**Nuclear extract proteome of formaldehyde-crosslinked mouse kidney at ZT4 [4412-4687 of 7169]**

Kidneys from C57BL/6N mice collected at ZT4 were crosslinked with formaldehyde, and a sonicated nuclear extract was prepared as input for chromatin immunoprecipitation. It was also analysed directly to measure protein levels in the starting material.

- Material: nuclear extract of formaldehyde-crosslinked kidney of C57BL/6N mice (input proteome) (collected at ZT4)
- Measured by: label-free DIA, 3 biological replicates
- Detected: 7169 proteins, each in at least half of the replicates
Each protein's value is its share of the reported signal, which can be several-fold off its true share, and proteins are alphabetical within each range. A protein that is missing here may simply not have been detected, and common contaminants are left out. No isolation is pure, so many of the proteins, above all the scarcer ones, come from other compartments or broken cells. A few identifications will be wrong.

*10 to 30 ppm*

| gene | description | annotated in |
| --- | --- | --- |
| 0610009B22Rik | RIKEN cDNA 0610009B22 gene |  |
| Aagab | Alpha- and gamma-adaptin-binding protein p34 | cytoplasm and cytosol |
| Abr | Active breakpoint cluster region-related protein | cell projection and dendritic spine |
| Adamtsl4 | ADAMTS-like protein 4 | secreted and extracellular space |
| Adgrf5 | Adhesion G protein-coupled receptor F5 | cell membrane |
| Ago2 | Protein argonaute-2 | cytoplasm and p-body |
| Ahnak2 | AHNAK nucleoprotein 2 |  |
| Akap13 | A-kinase anchor protein 13 | cytoplasm and cytosol |
| Akap8l | A-kinase anchor protein 8-like | nucleus and pml body |
| Alg2 | Alpha-1,3/1,6-mannosyltransferase ALG2 | endoplasmic reticulum |
| Amfr | E3 ubiquitin-protein ligase AMFR | endoplasmic reticulum |
| Apip | Methylthioribulose-1-phosphate dehydratase | cytoplasm |
| Arhgap10 | Rho GTPase-activating protein 10 | cytoplasm and perinuclear region |
| Arhgap21 | Rho GTPase-activating protein 21 | Golgi and cell junction |
| Arhgap26 | Rho GTPase-activating protein 26 | cell junction and focal adhesion |
| Arhgef11 | Isoform of Q68FM7, Rho guanine nucleotide exchange factor (GEF) 11 |  |
| Arhgef19 | Rho guanine nucleotide exchange factor 19 |  |
| Arhgef28 | Rho guanine nucleotide exchange factor 28 | cytoplasm and cell membrane |
| Atad2b | ATPase family, AAA domain containing 2B |  |
| Atp2a3 | Sarcoplasmic/endoplasmic reticulum calcium ATPase 3 | endoplasmic reticulum and sarcoplasmic reticulum membrane |
| Bcas3 | BCAS3 microtubule associated cell migration factor | nucleus and cytoplasm |
| Bccip | BRCA2 and CDKN1A-interacting protein | nucleus and cytoplasm |
| Bin3 | Bridging integrator 3 | cytoplasm and cytoskeleton |
| Blmh | Bleomycin hydrolase | cytoplasm and cytoplasmic granule |
| Bloc1s2 | Biogenesis of lysosome-related organelles complex 1 subunit 2 | cytoplasm and cytoskeleton |
| Bmp2k | BMP-2-inducible protein kinase | nucleus |
| Borcs5 | BLOC-1-related complex subunit 5 | lysosome |
| Brap | BRCA1-associated protein | cytoplasm |
| Bri3bp | BRI3-binding protein | mitochondrion |
| C8a | Complement component C8 alpha chain | secreted and target cell membrane |
| C9 | Complement component C9 | secreted and target cell membrane |
| Casp6 | Caspase-6 | cytoplasm and nucleus |
| Ccdc127 | Coiled-coil domain-containing protein 127 |  |
| Ccdc86 | Coiled-coil domain-containing protein 86 | nucleus and chromosome |
| Ccdc92 | Coiled-coil domain-containing protein 92 | cytoplasm and cytoskeleton |
| Ccdc97 | Coiled-coil domain-containing protein 97 | nucleus |
| Cd200 | OX-2 membrane glycoprotein | cell membrane |
| Cdc42bpa | Serine/threonine-protein kinase MRCK alpha | cytoplasm and cell projection |
| Cdk6 | Cyclin-dependent kinase 6 | cytoplasm and nucleus |
| Cebpzos | Protein CEBPZOS | mitochondrion |
| Cetn2 | Centrin-2 | cytoplasm and cytoskeleton |
| Cfap45 | Cilia- and flagella-associated protein 45 | cytoplasm and cytoskeleton |
| Chmp1a | Charged multivesicular body protein 1a | cytoplasm and endosome membrane |
| Clasrp | CLK4-associating serine/arginine rich protein | nucleus and nucleoplasm |
| Cmip | C-Maf-inducing protein | nucleus and cytoplasm |
| Cnnm4 | Metal transporter CNNM4 | cell membrane |
| Cnot1 | CCR4-NOT transcription complex subunit 1 | cytoplasm and p-body |
| Cog7 | Conserved oligomeric Golgi complex subunit 7 | Golgi |
| Coq8b | Atypical kinase COQ8B, mitochondrial | mitochondrion and cytoplasm |
| Creb1 | Cyclic AMP-responsive element-binding protein 1 | nucleus |
| Creld1 | Protein disulfide isomerase Creld1 | membrane |
| Cstf3 | Cleavage stimulation factor subunit 3 | nucleus |
| Ctu2 | Cytoplasmic tRNA 2-thiolation protein 2 | cytoplasm |
| Cwc22 | Pre-mRNA-splicing factor CWC22 homolog | nucleus |
| Cwf19l1 | CWF19-like protein 1 |  |
| Cyp2b10 | Cytochrome P450 2B10 | endoplasmic reticulum and microsome membrane |
| Cyp4a12a | Cytochrome P450 4A12A | endoplasmic reticulum and microsome membrane |
| Cyria | CYFIP-related Rac1 interactor A | membrane |
| Cyth2 | Cytohesin-2 | cell membrane and cytoplasm |
| Dach1 | Dachshund homolog 1 | nucleus |
| Dennd1a | DENN domain-containing protein 1A | cytoplasmic vesicle and clathrin-coated vesicle membrane |
| Dicer1 | Endoribonuclease Dicer | cytoplasm |
| Dnah9 | Dynein, axonemal, heavy chain 9 |  |
| Dnlz | DNL-type zinc finger protein | mitochondrion |
| Dock8 | Dedicator of cytokinesis protein 8 | cytoplasm and cell membrane |
| Dock9 | Dedicator of cytokinesis protein 9 | endomembrane system |
| Dpf3 | Zinc finger protein DPF3 | nucleus |
| Dpm3 | Dolichol-phosphate mannosyltransferase subunit 3 | endoplasmic reticulum |
| Dpyd | Dihydropyrimidine dehydrogenase [NADP(+)] | cytoplasm |
| Dr1 | Protein Dr1 | nucleus |
| Dsp | Desmoplakin | cell junction and desmosome |
| Dtx3l | E3 ubiquitin-protein ligase DTX3L | cytoplasm and nucleus |
| Edc3 | Enhancer of mRNA-decapping protein 3 | cytoplasm and p-body |
| Efnb2 | Ephrin-B2 | cell membrane and cell junction |
| Eif1a | Eukaryotic translation initiation factor 1A | cytoplasm |
| Eif1ad | Probable RNA-binding protein EIF1AD | nucleus |
| Eif2b5 | Translation initiation factor eIF2B subunit epsilon | cytoplasm and cytosol |
| Elp2 | Elongator complex protein 2 | cytoplasm and nucleus |
| Enpp1 | Ectonucleotide pyrophosphatase/phosphodiesterase family member 1 | cell membrane and basolateral cell membrane |
| Exosc2 | Exosome complex component RRP4 | cytoplasm and nucleus |
| F11r | Junctional adhesion molecule A | cell junction and tight junction |
| Faah | Fatty-acid amide hydrolase 1 | endoplasmic reticulum and Golgi |
| Fdx2 | Ferredoxin-2, mitochondrial | mitochondrion |
| Fgf1 | Fibroblast growth factor 1 | secreted and cytoplasm |
| Filip1 | Filamin-A-interacting protein 1 | cytoplasm and cytoskeleton |
| Fndc3a | Fibronectin type-III domain-containing protein 3A | Golgi |
| Gaa | Lysosomal alpha-glucosidase | lysosome |
| Gbp7 | Guanylate-binding protein 7 | cytoplasmic vesicle membrane |
| Gcfc2 | Intron Large complex component GCFC2 | nucleus and nucleoplasm |
| Gigyf1 | GRB10-interacting GYF protein 1 |  |
| Gm17949 | Predicted gene, 17949 |  |
| Gmfg | Glia maturation factor gamma |  |
| Gne | Bifunctional UDP-N-acetylglucosamine 2-epimerase/N-acetylmannosamine kinase | cytoplasm and cytosol |
| Golga7 | Golgin subfamily A member 7 | Golgi |
| Got1 | Aspartate aminotransferase, cytoplasmic | cytoplasm |
| Gpaa1 | GPI-anchor transamidase component GPAA1 | endoplasmic reticulum |
| Gpalpp1 | GPALPP motifs-containing protein 1 |  |
| Gpatch8 | G patch domain-containing protein 8 |  |
| Grb14 | Growth factor receptor-bound protein 14 | cytoplasm and endosome membrane |
| Gtf2h2 | General transcription factor IIH subunit 2 | nucleus |
| Gtpbp8 | GTP-binding protein 8 |  |
| Gucy1a1 | Guanylate cyclase soluble subunit alpha-1 | cytoplasm |
| Gucy1b1 | Guanylate cyclase soluble subunit beta-1 | cytoplasm |
| Hdac4 | Histone deacetylase 4 | nucleus and cytoplasm |
| Herc4 | Probable E3 ubiquitin-protein ligase HERC4 | cytoplasm and cytosol |
| Hip1 | Huntingtin-interacting protein 1 | cytoplasm and nucleus |
| Hsd17b7 | 3-keto-steroid reductase/17-beta-hydroxysteroid dehydrogenase 7 | endoplasmic reticulum |
| Hsdl1 | Inactive hydroxysteroid dehydrogenase-like protein 1 | mitochondrion |
| Hspb6 | Heat shock protein beta-6 | cytoplasm and nucleus |
| Hspb8 | Heat shock protein beta-8 | cytoplasm and nucleus |
| Igf2bp2 | Insulin-like growth factor 2 mRNA-binding protein 2 | nucleus and cytoplasm |
| Igkv13-85 | Immunoglobulin kappa chain variable 13-85 |  |
| Ilvbl | 2-hydroxyacyl-CoA lyase 2 | endoplasmic reticulum |
| Inf2 | Inverted formin-2 | cytoplasm and perinuclear region |
| Inpp5f | Phosphatidylinositide phosphatase SAC2 | membrane and clathrin-coated pit |
| Insr | Insulin receptor | cell membrane and recycling endosome membrane |
| Ip6k1 | Inositol hexakisphosphate kinase 1 | cytoplasm and nucleus |
| Ipo4 | Importin-4 | cytoplasm and nucleus |
| Irf6 | Interferon regulatory factor 6 | nucleus and cytoplasm |
| Jagn1 | Protein jagunal homolog 1 | endoplasmic reticulum |
| Kif2a | Kinesin-like protein KIF2A | cytoplasm and cytoskeleton |
| Klc3 | Kinesin light chain 3 | cytoplasm and cytoskeleton |
| Ldah | Lipid droplet-associated hydrolase | lipid droplet and endoplasmic reticulum |
| Lxn | Latexin | cytoplasm |
| Map1s | Microtubule-associated protein 1S | nucleus and cytoplasm |
| Map3k5 | Mitogen-activated protein kinase kinase kinase 5 | cytoplasm and endoplasmic reticulum |
| Mboat7 | Membrane-bound acylglycerophosphatidylinositol O-acyltransferase MBOAT7 | endoplasmic reticulum |
| Me2 | NAD-dependent malic enzyme, mitochondrial | mitochondrion |
| Med21 | Mediator of RNA polymerase II transcription subunit 21 | nucleus |
| Med4 | Mediator of RNA polymerase II transcription subunit 4 | nucleus |
| Met | Hepatocyte growth factor receptor | membrane |
| Mettl3 | N(6)-adenosine-methyltransferase catalytic subunit METTL3 | nucleus and cytoplasm |
| Mettl7a2 | Methyltransferase like 7A3 |  |
| Mfn1 | Mitofusin-1 | mitochondrion |
| Mgat1 | Alpha-1,3-mannosyl-glycoprotein 2-beta-N-acetylglucosaminyltransferase | Golgi and cytoplasm |
| Mon2 | Protein MON2 homolog | early endosome membrane |
| Mphosph8 | M-phase phosphoprotein 8 | nucleus and chromosome |
| Mrc1 | Macrophage mannose receptor 1 | endosome membrane and cell membrane |
| Mroh1 | Maestro heat-like repeat-containing protein family member 1 | lysosome |
| Mrtfb | Myocardin-related transcription factor B | nucleus |
| Mrto4 | mRNA turnover protein 4 homolog | nucleus and nucleolus |
| Mt-Cyb | Cytochrome b | mitochondrion |
| Mtfmt | Methionyl-tRNA formyltransferase, mitochondrial | mitochondrion |
| Mtmr12 | Myotubularin-related protein 12 | cytoplasm and sarcoplasmic reticulum |
| Mxra8 | Matrix remodeling-associated protein 8 | cell membrane and cell junction |
| Myo19 | Unconventional myosin-XIX | mitochondrion and cytoplasm |
| Naa35 | N-alpha-acetyltransferase 35, NatC auxiliary subunit | cytoplasm |
| Nadk | NAD kinase |  |
| Nae1 | NEDD8-activating enzyme E1 regulatory subunit | cell membrane |
| Nars2 | Asparaginyl-tRNA synthetase | mitochondrion |
| Nasp | Nuclear autoantigenic sperm protein | cytoplasm and nucleus |
| Ncbp3 | Nuclear cap-binding protein subunit 3 | nucleus and cytoplasm |
| Ncs1 | Neuronal calcium sensor 1 | Golgi and postsynaptic density |
| Nde1 | Nuclear distribution protein nudE homolog 1 | cytoplasm and cytoskeleton |
| Nelfcd | Negative elongation factor D | nucleus |
| Nelfe | Negative elongation factor E | nucleus and chromosome |
| Nfyc | Nuclear transcription factor Y subunit gamma | nucleus |
| Nhej1 | Non-homologous end-joining factor 1 | nucleus and chromosome |
| Nif3l1 | NIF3-like protein 1 | cytoplasm and nucleus |
| Nipsnap3b | Protein NipSnap homolog 3B | cytoplasm and cytosol |
| Nmnat1 | Nicotinamide/nicotinic acid mononucleotide adenylyltransferase 1 | nucleus and cytoplasm |
| Nqo2 | Ribosyldihydronicotinamide dehydrogenase [quinone] | cytoplasm |
| Nrp1 | Neuropilin-1 | mitochondrion and cell membrane |
| Nudcd3 | NudC domain-containing protein 3 |  |
| Ocrl | Inositol polyphosphate 5-phosphatase OCRL | cytoplasmic vesicle and phagosome membrane |
| P3h1 | Prolyl 3-hydroxylase 1 | endoplasmic reticulum and secreted |
| P3h2 | Prolyl 3-hydroxylase 2 | endoplasmic reticulum and sarcoplasmic reticulum |
| Pafah2 | Platelet-activating factor acetylhydrolase 2, cytoplasmic | cytoplasm and membrane |
| Pbrm1 | Protein polybromo-1 | nucleus |
| Pbxip1 | Pre-B-cell leukemia transcription factor-interacting protein 1 | cytoplasm and cytoskeleton |
| Pde4dip | Myomegalin | cytoplasm and cytoskeleton |
| Pdzd8 | PDZ domain-containing protein 8 | endoplasmic reticulum |
| Pgghg | Protein-glucosylgalactosylhydroxylysine glucosidase |  |
| Pik3c2a | Phosphatidylinositol 4-phosphate 3-kinase C2 domain-containing subunit alpha | cell membrane and cytoplasmic vesicle |
| Pkd2 | Polycystin-2 | cell projection and cilium membrane |
| Pkn2 | Serine/threonine-protein kinase N2 | cytoplasm and nucleus |
| Plek | Pleckstrin |  |
| Plekhf2 | Pleckstrin homology domain-containing family F member 2 | early endosome membrane and endoplasmic reticulum |
| Plpp3 | Phospholipid phosphatase 3 | cell membrane and basolateral cell membrane |
| Plscr3 | Phospholipid scramblase 3 | mitochondrion and nucleus |
| Pou3f3 | POU domain, class 3, transcription factor 3 | nucleus |
| Ppbp | Chemokine subfamily B Cys-X-Cys |  |
| Ppp1r12b | Protein phosphatase 1 regulatory subunit 12B | cytoplasm and cytoskeleton |
| Ppp2r5d | Serine/threonine-protein phosphatase 2A 56 kDa regulatory subunit |  |
| Prkag1 | 5'-AMP-activated protein kinase subunit gamma-1 |  |
| Prp4k | Serine/threonine-protein kinase PRP4 homolog | nucleus and chromosome |
| Prpf31 | U4/U6 small nuclear ribonucleoprotein Prp31 | nucleus and cajal body |
| Prpf39 | Pre-mRNA-processing factor 39 | nucleus |
| Prr3 | Proline-rich protein 3 |  |
| Ptgfrn | Prostaglandin F2 receptor negative regulator | endoplasmic reticulum and Golgi |
| Ptgis | Prostacyclin synthase | endoplasmic reticulum |
| Ptpn9 | Tyrosine-protein phosphatase non-receptor type 9 | cytoplasm |
| Pttg1ip | Pituitary tumor-transforming gene 1 protein-interacting protein | cell membrane and cytoplasm |
| Rab32 | Ras-related protein Rab-32 | mitochondrion and cytoplasmic vesicle |
| Rab33b | Ras-related protein Rab-33B | Golgi and preautophagosomal structure membrane |
| Rab3gap2 | Rab3 GTPase-activating protein non-catalytic subunit | cytoplasm and endoplasmic reticulum |
| Rbm22 | Pre-mRNA-splicing factor RBM22 | nucleus and cytoplasm |
| Rhpn2 | Rhophilin-2 | cytoplasm and perinuclear region |
| Rnase6 | Ribonuclease K6 | secreted and lysosome |
| Rp2 | Protein XRP2 | cell membrane and cell projection |
| Rrp9 | U3 small nucleolar RNA-interacting protein 2 | nucleus and nucleolus |
| Rsrp1 | Arginine/serine-rich protein 1 | nucleus |
| Rtkn | Rhotekin |  |
| Samd4b | Protein Smaug homolog 2 | cytoplasm and nucleus |
| Scfd2 | Sec1 family domain-containing protein 2 |  |
| Sec11c | Signal peptidase complex catalytic subunit SEC11C | endoplasmic reticulum |
| Secisbp2 | Selenocysteine insertion sequence-binding protein 2 | cytoplasm and nucleus |
| Selenoh | Selenoprotein H |  |
| Septin5 | Septin-5 | cytoplasm and cytoskeleton |
| Serpina1e | Alpha-1-antitrypsin 1-5 | secreted |
| Serpinb6b | NK13 |  |
| Serpine2 | Glia-derived nexin | secreted and extracellular space |
| Sgpl1 | Sphingosine-1-phosphate lyase 1 | endoplasmic reticulum |
| Sh3pxd2a | SH3 and PX domain-containing protein 2A | cytoplasm and cell projection |
| Shtn1 | Shootin-1 | perikaryon and cell projection |
| Sirpa | Tyrosine-protein phosphatase non-receptor type substrate 1 | membrane |
| Skic3 | Superkiller complex protein 3 | cytoplasm and nucleus |
| Slc12a6 | Solute carrier family 12 member 6 | cell membrane and basolateral cell membrane |
| Slc16a7 | Monocarboxylate transporter 2 | cell membrane and cytoplasm |
| Slit2 | Slit homolog 2 protein | secreted |
| Smdt1 | Essential MCU regulator, mitochondrial | mitochondrion |
| Smpdl3a | Cyclic GMP-AMP phosphodiesterase SMPDL3A | secreted |
| Snx14 | Sorting nexin-14 | lysosome and late endosome membrane |
| Sp1 | Transcription factor Sp1 | nucleus and cytoplasm |
| Spart | Spartin | cytoplasm and midbody |
| Spp2 | Secreted phosphoprotein 24 | secreted |
| Stx2 | Syntaxin-2 | membrane |
| Synm | Synemin | cytoplasm and cytoskeleton |
| Taf12 | Transcription initiation factor TFIID subunit 12 | nucleus |
| Tatdn1 | Deoxyribonuclease TATDN1 | nucleus |
| Tbc1d17 | TBC1 domain family member 17 | cytoplasmic vesicle and autophagosome |
| Tbc1d22b | TBC1 domain family, member 22B |  |
| Tgfbrap1 | Transforming growth factor-beta receptor-associated protein 1 | cytoplasm and early endosome |
| Thbs1 | Thrombospondin-1 | secreted and cell surface |
| Thoc2 | THO complex subunit 2 | nucleus and cytoplasm |
| Tm9sf2 | Transmembrane 9 superfamily member 2 | endosome membrane and Golgi |
| Tmem126a | Transmembrane protein 126A | mitochondrion |
| Tom1l1 | TOM1-like protein 1 | Golgi and endosome membrane |
| Tomm6 | Mitochondrial import receptor subunit TOM6 homolog | mitochondrion |
| Tor1a | Torsin-1A | endoplasmic reticulum and nucleus |
| Tp53inp2 | Tumor protein p53-inducible nuclear protein 2 | cytoplasm and cytosol |
| Tppp3 | Tubulin polymerization-promoting protein family member 3 | cytoplasm and cytoskeleton |
| Trafd1 | TRAF-type zinc finger domain-containing protein 1 |  |
| Trappc5 | Trafficking protein particle complex subunit 5 | Golgi and endoplasmic reticulum |
| Trim33 | E3 ubiquitin-protein ligase TRIM33 | nucleus |
| Tsc22d4 | TSC22 domain family protein 4 | nucleus and cytoplasm |
| Tsku | Tsukushi | secreted |
| Tsr1 | Pre-rRNA-processing protein TSR1 homolog | nucleus and nucleolus |
| Ttc4 | Tetratricopeptide repeat protein 4 | nucleus and nucleoplasm |
| Ttc7b | Tetratricopeptide repeat protein 7B | cytoplasm and cytosol |
| Tubg1 | Tubulin gamma-1 chain | cytoplasm and cytoskeleton |
| Uba3 | NEDD8-activating enzyme E1 catalytic subunit |  |
| Ubap1 | Ubiquitin-associated protein 1 | cytoplasm and cytosol |
| Ube2j1 | Ubiquitin-conjugating enzyme E2 J1 | endoplasmic reticulum |
| Ubr1 | E3 ubiquitin-protein ligase UBR1 | cytoplasm and cytosol |
| Usp15 | Ubiquitin carboxyl-terminal hydrolase 15 | cytoplasm and nucleus |
| Utp14a | U3 small nucleolar RNA-associated protein 14 homolog A | nucleus and nucleolus |
| Utp6 | U3 small nucleolar RNA-associated protein 6 homolog | nucleus and nucleolus |
| Vat1 | Synaptic vesicle membrane protein VAT-1 homolog | cytoplasm and mitochondrion |
| Vipas39 | Spermatogenesis-defective protein 39 homolog | cytoplasm and cytoplasmic vesicle |
| Vma22 | Vacuolar ATPase assembly protein VMA22 | endosome and lysosome |
| Vps26c | Vacuolar protein sorting-associated protein 26C | endosome |
| Vps50 | Syndetin | recycling endosome and membrane |
| Wdr11 | WD repeat-containing protein 11 | cytoplasm and cytoskeleton |
| Wdr37 | WD repeat-containing protein 37 | cytoplasm and nucleus |
| Wdr73 | Integrator complex assembly factor WDR73 | cytoplasm and cytoskeleton |
| Wdr81 | WD repeat-containing protein 81 | early endosome membrane and late endosome membrane |
| Ythdc1 | YTH domain-containing protein 1 | nucleus |
| Ythdf1 | YTH domain-containing family protein 1 | cytoplasm and p-body |
| Zeb2 | Zinc finger E-box-binding homeobox 2 | nucleus and chromosome |
| Zhx2 | Zinc fingers and homeoboxes protein 2 | nucleus |
| Zkscan1 | Zinc finger protein with KRAB and SCAN domains 1 | nucleus |
| Znf593 | Zinc finger protein 593 | nucleus and nucleolus |
| Znfx1 | NFX1-type zinc finger-containing protein 1 | mitochondrion and cytoplasm |
| Zscan26 | Zinc finger and SCAN domain-containing protein 26 | nucleus |
| Zswim8 | Zinc finger SWIM domain-containing protein 8 | cytoplasm and cytosol |